# Proteins co-purifying with HA-PEAK3 from unstimulated human MCF-10A breast epithelial cells

PEAK3 is a pseudokinase of the New Kinase Family 3, which also includes PEAK1 and PEAK2. These scaffold proteins organise tyrosine kinase signalling and have been linked to cancer cell migration and invasion. HA-tagged PEAK3 was expressed in the non-transformed breast epithelial line MCF-10A and captured with anti-HA beads from cells kept without EGF. Pull-downs from cells carrying an empty vector served as the background control.

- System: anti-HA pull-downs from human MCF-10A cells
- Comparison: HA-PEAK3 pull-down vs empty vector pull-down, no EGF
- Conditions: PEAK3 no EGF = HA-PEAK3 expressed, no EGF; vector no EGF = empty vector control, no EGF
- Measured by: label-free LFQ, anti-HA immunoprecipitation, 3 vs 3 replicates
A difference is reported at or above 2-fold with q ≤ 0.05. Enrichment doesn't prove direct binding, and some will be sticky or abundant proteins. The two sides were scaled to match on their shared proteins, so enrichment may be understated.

Of 605 proteins tested, 72 were enriched.

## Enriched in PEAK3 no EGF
- YWHAH 14-3-3 protein eta: 52x
- YWHAE 14-3-3 protein epsilon: 38x
- YWHAQ 14-3-3 protein theta: 34x
- YWHAB 14-3-3 protein beta/alpha: 33x
- YWHAG 14-3-3 protein gamma: 26x
- ATP2A2 Sarcoplasmic/endoplasmic reticulum calcium ATPase 2: 24x
- YWHAZ 14-3-3 protein zeta/delta: 24x
- SFN 14-3-3 protein sigma: 16x
- HSP90AA1 Heat shock protein HSP 90-alpha: 9.9x
- HSP90AB1 Heat shock protein HSP 90-beta: 7.1x
- HSPD1 60 kDa heat shock protein, mitochondrial: 6x
- ATP1A1 Sodium/potassium-transporting ATPase subunit alpha-1: 4.2x
- SLC3A2 Amino acid transporter heavy chain SLC3A2: 3.4x
- HSPH1 Heat shock protein 105 kDa: 3.1x
- ATAD3A ATPase family AAA domain-containing protein 3A: 3x
- RPN1 Dolichyl-diphosphooligosaccharide--protein glycosyltransferase subunit 1: 3x
- SLC7A5 Large neutral amino acids transporter small subunit 1: 2.9x
- ESYT2 Extended synaptotagmin-2: 2.8x
- SLC16A1 Monocarboxylate transporter 1: 2.8x
- SSR4 Translocon-associated protein subunit delta: 2.8x
- UQCRC2 Cytochrome b-c1 complex subunit 2, mitochondrial: 2.7x
- DHCR7 7-dehydrocholesterol reductase: 2.7x
- SLC25A4 ADP/ATP translocase 1: 2.6x
- ATP5F1B ATP synthase F(1) complex subunit beta, mitochondrial: 2.6x
- HSPA8 Heat shock cognate 71 kDa protein: 2.6x
- HSPA1B/HSPA1A Heat shock 70 kDa protein 1B: 2.5x
- ATP5F1A ATP synthase F(1) complex subunit alpha, mitochondrial: 2.5x
- COPB1 Coatomer subunit beta: 2.4x
- DNAJA1 DnaJ homolog subfamily A member 1: 2.4x
- SLC2A1 Solute carrier family 2, facilitated glucose transporter member 1: 2.4x
- SLC25A13 Electrogenic aspartate/glutamate antiporter SLC25A13, mitochondrial: 2.4x
- TUBA1C Tubulin alpha-1C chain: 2.3x
- TUBB4B Tubulin beta-4B chain: 2.3x
- SON Protein SON: 2.3x
- SLC25A6 ADP/ATP translocase 3: 2.3x
- TIMM50 Mitochondrial import inner membrane translocase subunit TIM50: 2.3x
- S100A16 Protein S100-A16: 2.3x
- FAR1 Fatty acyl-CoA reductase 1: 2.2x
- SLC25A12 Electrogenic aspartate/glutamate antiporter SLC25A12, mitochondrial: 2.1x
- SLC25A5 ADP/ATP translocase 2: 2.1x
- PRKDC DNA-dependent protein kinase catalytic subunit: 2.1x

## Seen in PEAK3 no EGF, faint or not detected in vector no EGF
- PEAK3 Protein PEAK3: 3/3 replicates
- ASAP2 Arf-GAP with SH3 domain, ANK repeat and PH domain-containing protein 2: 3/3 replicates
- ASAP1 Arf-GAP with SH3 domain, ANK repeat and PH domain-containing protein 1: 3/3 replicates
- GRB2 Growth factor receptor-bound protein 2: 3/3 replicates
- CRK Adapter molecule crk: 3/3 replicates
- CACYBP Calcyclin-binding protein: 3/3 replicates
- CRKL Crk-like protein: 3/3 replicates
- PTK2B Protein-tyrosine kinase 2-beta: 3/3 replicates
- PEAK1 Inactive tyrosine-protein kinase PEAK1: 3/3 replicates
- ATP1B3 Sodium/potassium-transporting ATPase subunit beta-3: 3/3 replicates
- PRKD2 Serine/threonine-protein kinase D2: 3/3 replicates
- ATAD3B ATPase family AAA domain-containing protein 3B: 3/3 replicates
- SSR1 Translocon-associated protein subunit alpha: 3/3 replicates
- MMTAG2 Multiple myeloma tumor-associated protein 2: 3/3 replicates
- NDUFA5 NADH dehydrogenase [ubiquinone] 1 alpha subcomplex subunit 5: 3/3 replicates
- SCD Stearoyl-CoA desaturase: 3/3 replicates
- TMEM165 Putative divalent cation/proton antiporter TMEM165: 3/3 replicates
- AIFM1 Apoptosis-inducing factor 1, mitochondrial: 3/3 replicates
- NDUFS7 NADH dehydrogenase [ubiquinone] iron-sulfur protein 7, mitochondrial: 3/3 replicates
- RUVBL2 RuvB-like 2: 3/3 replicates
- PHGDH D-3-phosphoglycerate dehydrogenase: 3/3 replicates
- GALNT3 Polypeptide N-acetylgalactosaminyltransferase 3: 3/3 replicates
- ALDH3A2 Aldehyde dehydrogenase family 3 member A2: 3/3 replicates
- ACSL3 Fatty acid CoA ligase Acsl3: 3/3 replicates
- LAMTOR5 Ragulator complex protein LAMTOR5: 3/3 replicates
- IPO9 Importin-9: 3/3 replicates
- SNRPD1 Small nuclear ribonucleoprotein Sm D1: 3/3 replicates
- NDUFAF4 NADH dehydrogenase [ubiquinone] 1 alpha subcomplex assembly factor 4: 3/3 replicates
- TP63 Tumor protein 63: 3/3 replicates
- SDF4 45 kDa calcium-binding protein: 3/3 replicates
- FBXO21 F-box only protein 21: 3/3 replicates

All seven 14-3-3 isoforms are strongly enriched with the bait, which points to a phosphorylation-dependent 14-3-3 association. The adaptors and effectors GRB2, CRK, CRKL, ASAP1, ASAP2 and the kinase PYK2 (PTK2B), along with the family member PEAK1, were detected only in PEAK3 pull-downs. Chaperones such as HSP90 and HSP70 often bind overexpressed proteins, and the enriched mitochondrial and ER membrane proteins may be nonspecific carry-over.